## Mitochondrial phosphate carrier protein 3, mitochondrial (MPT3), Arabidopsis thaliana

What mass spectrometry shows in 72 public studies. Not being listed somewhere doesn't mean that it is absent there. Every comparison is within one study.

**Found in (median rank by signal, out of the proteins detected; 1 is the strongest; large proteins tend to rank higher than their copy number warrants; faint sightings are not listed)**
- root — rank 120 of 4800 (7 studies, 28 to 230)
- leaf trichomes — rank 70 of 940 (1 study)
- cell suspension culture — rank 220 of 4800 (1 study)
- seedling — rank 220 of 3800 (17 studies, middle half 160 to 360)
- leaf epidermis — rank 260 of 3700 (1 study)
- whole plant — rank 290 of 4600 (5 studies, 120 to 1300)
- leaf epidermis (Arabidopsis thaliana with Fusarium graminearum) — rank 260 of 3600 (1 study)
- shoot — rank 310 of 4400 (5 studies, 120 to 660)
- cultured cells — rank 320 of 3500 (3 studies, 68 to 480)
- seed — rank 430 of 4400 (2 studies, 380 to 470)
- rosette — rank 350 of 2700 (4 studies, 260 to 460)
- leaf — rank 340 of 2300 (14 studies, middle half 230 to 630)
- seedling (Arabidopsis thaliana with Actinacidiphila cocklensis) — rank 400 of 2400 (1 study)
- seedling (Arabidopsis thaliana with Actinacidiphila bryophytorum) — rank 400 of 2400 (1 study)
- dry seed — rank 540 of 2800 (1 study)
- mature pollen — rank 640 of 3700 (1 study)
- embryo — rank 560 of 1900 (1 study)

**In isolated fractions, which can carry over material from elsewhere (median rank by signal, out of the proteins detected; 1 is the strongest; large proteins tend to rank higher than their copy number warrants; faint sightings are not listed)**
- pollen, mitochondria — rank 12 of 880 (1 study)
- root, plasma membrane — rank 58 of 4800 (1 study)
- chloroplasts — rank 68 of 2000 (2 studies, 49 to 86)
- inflorescence, nuclei-enriched extract — rank 160 of 3200 (1 study)
- leaf, membranes — rank 130 of 2000 (2 studies, 46 to 220)
- leaf, Golgi apparatus — rank 130 of 730 (1 study)
- shoot, thylakoids — rank 290 of 2600 (1 study)
- leaf, thylakoid membranes — rank 210 of 1100 (3 studies, 170 to 290)
- leaf, cell wall — rank 350 of 2300 (1 study)
- seed, polysomes — rank 600 of 5300 (1 study)
- leaf nuclei, nuclear extract — rank 380 of 1600 (1 study)
- seed, monosomes — rank 1600 of 6300 (1 study)
- cell suspension culture, soluble fraction — rank 1600 of 6000 (1 study)

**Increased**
- iron deficiency vs control, in rosette leaves of hydroponically grown Arabidopsis thaliana Col-0 plants: 1.5× (n=4)
- imbibed (48 h) vs after-ripened seeds, monosomal fraction, in seeds of Arabidopsis thaliana accession Col-0: 5.3× (n=3)
- imbibed (48 h) vs after-ripened seeds, monosomal fraction, in seeds of Arabidopsis thaliana accession Cvi-0: 2.4× (n=3)

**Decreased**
- nitrogen starvation vs control with nitrogen, in atg7 knockout, in Arabidopsis thaliana plants: 1.8× (n=4)